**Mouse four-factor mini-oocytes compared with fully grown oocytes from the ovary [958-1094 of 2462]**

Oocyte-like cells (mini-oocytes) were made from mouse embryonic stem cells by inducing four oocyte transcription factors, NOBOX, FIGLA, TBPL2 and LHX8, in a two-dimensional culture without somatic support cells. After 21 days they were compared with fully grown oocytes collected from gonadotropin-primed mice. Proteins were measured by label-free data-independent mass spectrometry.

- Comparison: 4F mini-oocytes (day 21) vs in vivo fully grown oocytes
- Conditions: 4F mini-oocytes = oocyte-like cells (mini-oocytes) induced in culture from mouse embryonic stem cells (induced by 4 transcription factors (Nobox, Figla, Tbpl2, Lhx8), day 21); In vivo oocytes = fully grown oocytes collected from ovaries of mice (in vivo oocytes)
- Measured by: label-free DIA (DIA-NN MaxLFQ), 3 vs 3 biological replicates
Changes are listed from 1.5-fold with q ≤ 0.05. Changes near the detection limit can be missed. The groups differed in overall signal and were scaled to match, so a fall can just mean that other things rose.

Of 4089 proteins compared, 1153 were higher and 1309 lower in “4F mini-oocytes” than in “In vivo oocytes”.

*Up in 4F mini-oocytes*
Gene	Name	Factor	Same direction in	q
Csde1	Cold shock domain-containing protein E1	2.9x	3/3	4e-06
Etfdh	Electron transfer flavoprotein-ubiquinone oxidoreductase, mitochondrial	2.9x	3/3	3e-06
Pafah1b2	Platelet-activating factor acetylhydrolase IB subunit alpha2	2.9x	3/3	5e-05
Macrod1	ADP-ribose glycohydrolase MACROD1	2.9x	3/3	4e-05
Spats2	Spermatogenesis-associated serine-rich protein 2	2.9x	3/3	4e-05
Msto1	Protein misato homolog 1	2.9x	3/3	8e-06
Fubp1	Far upstream element-binding protein 1	2.9x	3/3	2e-06
Camlg	Guided entry of tail-anchored proteins factor CAMLG	2.9x	3/3	1e-05
Shmt2	Serine hydroxymethyltransferase, mitochondrial	2.9x	3/3	0.0002
Nop56	Nucleolar protein 56	2.9x	3/3	2e-05
Clip4	CAP-Gly domain-containing linker protein 4	2.9x	3/3	5e-05
Ptp4a2	Protein tyrosine phosphatase type IVA 2	2.9x	3/3	3e-05
Cxadr	Coxsackievirus and adenovirus receptor homolog	2.9x	3/3	0.0004
Nf1	Neurofibromin	2.9x	3/3	2e-05
Ddx46	Probable ATP-dependent RNA helicase DDX46	2.8x	3/3	6e-06
Hdac2	Histone deacetylase 2	2.8x	3/3	2e-05
Stam	Signal transducing adapter molecule 1	2.8x	3/3	9e-05
Mrps26	Small ribosomal subunit protein mS26	2.8x	3/3	2e-05
Mat2a	S-adenosylmethionine synthase isoform type-2	2.8x	3/3	0.0006
Ttf2	Transcription termination factor 2	2.8x	3/3	0.03
Ufl1	E3 UFM1-protein ligase 1	2.8x	3/3	1e-05
Mrpl39	Large ribosomal subunit protein mL39	2.8x	3/3	0.0006
Naa50	N-alpha-acetyltransferase 50	2.8x	3/3	8e-06
Ppp2r2a	Serine/threonine-protein phosphatase 2A 55 kDa regulatory subunit B alpha isoform	2.8x	3/3	4e-06
Mgat5	Alpha-1,6-mannosylglycoprotein 6-beta-N-acetylglucosaminyltransferase A	2.8x	3/3	0.0002
Rdh13	Retinol dehydrogenase 13	2.8x	3/3	0.0009
Supt5h	Transcription elongation factor SPT5	2.8x	3/3	6e-06
Alg2	Alpha-1,3/1,6-mannosyltransferase ALG2	2.8x	3/3	5e-05
Cnot3	CCR4-NOT transcription complex subunit 3	2.8x	3/3	2e-05
Apex1	DNA repair nuclease/redox regulator APEX1	2.8x	3/3	0.0001
Elapor2	Endosome/lysosome-associated apoptosis and autophagy regulator family member 2	2.8x	3/3	2e-05
Pafah1b3	Platelet-activating factor acetylhydrolase IB subunit alpha1	2.8x	3/3	0.02
Hnrnpa2b1	Heterogeneous nuclear ribonucleoproteins A2/B1	2.8x	3/3	5e-06
Rpap3	RNA polymerase II-associated protein 3	2.8x	3/3	2e-05
Fam91a1	Protein FAM91A1	2.8x	3/3	8e-05
Golga3	Golgin A3	2.7x	3/3	9e-06
Srp68	Signal recognition particle subunit SRP68	2.7x	3/3	0.0001
Spcs3	Signal peptidase complex subunit 3	2.7x	3/3	8e-06
Rnf31	E3 ubiquitin-protein ligase RNF31	2.7x	3/3	0.0002
Clasp1	CLIP-associating protein 1	2.7x	3/3	0.0001
Ube3c	Ubiquitin-protein ligase E3C	2.7x	3/3	4e-05
Cdv3	Protein CDV3	2.7x	3/3	0.001
Npc2	NPC intracellular cholesterol transporter 2	2.7x	3/3	0.0002
Aldh5a1	Succinate-semialdehyde dehydrogenase, mitochondrial	2.7x	3/3	3e-06
Rnf216	E3 ubiquitin-protein ligase RNF216	2.7x	3/3	0.0002
Nop58	Nucleolar protein 58	2.7x	3/3	1e-05
Dnajc15	DnaJ homolog subfamily C member 15	2.7x	3/3	0.0004
Fyco1	FYVE and coiled-coil domain-containing protein 1	2.7x	3/3	8e-06
Ccdc22	Coiled-coil domain-containing protein 22	2.7x	3/3	0.0002
Prpf38a	Pre-mRNA-splicing factor 38A	2.7x	3/3	0.0002
Polrmt	DNA-directed RNA polymerase, mitochondrial	2.7x	3/3	5e-05
Ipo11	Importin-11	2.7x	3/3	8e-05
Ppp2r1b	Protein phosphatase 2, regulatory subunit A, beta	2.7x	3/3	0.0002
Ddx39a	ATP-dependent RNA helicase DDX39A	2.7x	3/3	2e-05
Gpat3	Glycerol-3-phosphate acyltransferase 3	2.7x	3/3	0.005
Rbm14	RNA-binding protein 14	2.7x	3/3	0.0007
Steep1	STING ER exit protein	2.7x	3/3	0.0002
Dync2i2	Cytoplasmic dynein 2 intermediate chain 2	2.7x	3/3	0.0001
Ppp6r2	Serine/threonine-protein phosphatase 6 regulatory subunit 2	2.7x	3/3	0.0001
Vdac2	Non-selective voltage-gated ion channel VDAC2	2.7x	3/3	1e-05
Rps17	Small ribosomal subunit protein eS17	2.7x	3/3	2e-05
Ube2r2	Ubiquitin-conjugating enzyme E2 R2	2.7x	3/3	0.0007
Pdxk	Pyridoxal kinase	2.7x	3/3	0.0001
Rps13	Small ribosomal subunit protein uS15	2.7x	3/3	1e-05
Ifi47	GTP-binding protein	2.7x	3/3	0.005
Map3k20	Mitogen-activated protein kinase kinase kinase 20	2.7x	3/3	0.0008
Evi5	Ecotropic viral integration site 5 protein	2.7x	3/3	0.0001
Card19	Caspase recruitment domain-containing protein 19	2.7x	3/3	4e-05
Smg1	Serine/threonine-protein kinase SMG1	2.6x	3/3	5e-05

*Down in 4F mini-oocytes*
Gene	Description	Factor	Same direction in	q
Wwc2	Protein WWC2	3.1x	3/3	5e-06
Cstf2t	Cleavage stimulation factor subunit 2 tau variant	3.1x	3/3	0.0004
Cul1	Cullin-1	3.1x	3/3	2e-06
C1qbp	Complement component 1 Q subcomponent-binding protein, mitochondrial	3.1x	3/3	0.0002
Rab3gap1	Rab3 GTPase-activating protein catalytic subunit	3.1x	3/3	5e-06
Ndufaf7	Protein arginine methyltransferase NDUFAF7, mitochondrial	3.1x	3/3	5e-06
Tinf2	Terf1 (TRF1)-interacting nuclear factor 2	3.1x	3/3	0.0001
Sntb2	Beta-2-syntrophin	3x	3/3	0.0003
Akr7a2	Aflatoxin B1 aldehyde reductase member 2	3x	3/3	7e-06
Lrch1	Leucine-rich repeat and calponin homology domain-containing protein 1	3x	3/3	4e-05
Cnot6l	CCR4-NOT transcription complex subunit 6-like	3x	3/3	2e-05
Rab7a	Ras-related protein Rab-7a	3x	3/3	1e-05
Limk1	LIM domain kinase 1	3x	3/3	0.0004
Palld	Palladin	3x	3/3	2e-05
Pdlim7	PDZ and LIM domain protein 7	3x	3/3	2e-05
Ttll12	Tubulin--tyrosine ligase-like protein 12	3x	3/3	0.0002
Ogdh	2-oxoglutarate dehydrogenase complex component E1	3x	3/3	7e-06
Mrrf	Ribosome-recycling factor, mitochondrial	3x	3/3	0.0001
Aldh4a1	Delta-1-pyrroline-5-carboxylate dehydrogenase, mitochondrial	3x	3/3	2e-05
Camsap1	Calmodulin-regulated spectrin-associated protein 1	3x	3/3	2e-05
Gnb4	Guanine nucleotide-binding protein subunit beta-4	3x	3/3	3e-06
Ptk7	Inactive tyrosine-protein kinase 7	3x	2/2	0.003
Pgm2l1	Glucose 1,6-bisphosphate synthase	3x	3/3	3e-05
Gk	Glycerol kinase	2.9x	3/3	9e-06
Plekhg3	Pleckstrin homology domain-containing family G member 3	2.9x	3/3	0.004
Eloc	Elongin-C	2.9x	3/3	8e-06
Sbds	Ribosome maturation protein SBDS	2.9x	3/3	1e-05
Gpr107	Protein GPR107	2.9x	3/3	0.0008
Bin2	Bridging integrator 2	2.9x	3/3	2e-05
Rbpms2	RNA binding protein with multiple splicing 2	2.9x	3/3	1e-05
Aldh2	Aldehyde dehydrogenase, mitochondrial	2.9x	3/3	2e-05
Furin	Furin	2.9x	2/2	0.001
Kpna3	Importin subunit alpha-4	2.9x	3/3	0.0002
Rdh10	Retinol dehydrogenase 10	2.9x	3/3	0.0003
Tfb1m	Dimethyladenosine transferase 1, mitochondrial	2.9x	3/3	8e-05
Cldn4	Claudin-4	2.9x	2/2	0.0005
Dna2	DNA replication ATP-dependent helicase/nuclease DNA2	2.9x	3/3	0.0002
Jak1	Tyrosine-protein kinase	2.9x	3/3	9e-05
Mydgf	Myeloid-derived growth factor	2.9x	3/3	0.0001
Ranbp3	Ran-binding protein 3	2.9x	3/3	0.0005
Rab1b	small monomeric GTPase	2.9x	3/3	5e-06
Ppox	Protoporphyrinogen oxidase	2.9x	3/3	5e-06
Aldh3a2	Aldehyde dehydrogenase family 3 member A2	2.9x	3/3	9e-06
Zfyve19	Abscission/NoCut checkpoint regulator	2.9x	2/2	0.002
Tyw5	tRNA wybutosine-synthesizing protein 5	2.9x	2/2	0.0005
Ybx2	Y box protein 2	2.9x	3/3	3e-05
Capza1	F-actin-capping protein subunit alpha	2.9x	3/3	0.0006
Myl6	Myosin light polypeptide 6	2.9x	3/3	2e-06
Slc3a2	Amino acid transporter heavy chain SLC3A2	2.9x	3/3	0.0001
Eps15	Epidermal growth factor receptor substrate 15	2.8x	3/3	2e-05
Mrps17	Small ribosomal subunit protein uS17m	2.8x	3/3	0.001
Orc4	Origin recognition complex subunit 4	2.8x	3/3	3e-05
Atl1	Atlastin-1	2.8x	3/3	1e-05
Crtap	Cartilage-associated protein	2.8x	3/3	0.0002
Dnaja2	DnaJ homolog subfamily A member 2	2.8x	3/3	2e-05
Efcab14	EF-hand calcium binding domain 14	2.8x	3/3	4e-05
Anxa2	Annexin A2	2.8x	3/3	0.0004
Klhl12	Kelch-like protein 12	2.8x	3/3	2e-05
Acaa1b	3-ketoacyl-CoA thiolase B, peroxisomal	2.8x	3/3	0.0003
Gna13	Guanine nucleotide-binding protein subunit alpha-13	2.8x	3/3	2e-05
Rab2a	Ras-related protein Rab-2A	2.8x	3/3	1e-05
Pinlyp	phospholipase A2 inhibitor and Ly6/PLAUR domain-containing protein	2.8x	3/3	0.02
Clcc1	Chloride channel CLIC-like protein 1	2.8x	3/3	1e-05
Ubxn4	UBX domain-containing protein 4	2.8x	3/3	3e-05
Mat2b	Methionine adenosyltransferase 2 subunit beta	2.8x	3/3	3e-06
Thop1	Thimet oligopeptidase	2.8x	3/3	5e-06
Slc4a8	Electroneutral sodium bicarbonate exchanger 1	2.8x	3/3	0.0001
Trappc13	Trafficking protein particle complex subunit 13	2.8x	3/3	4e-05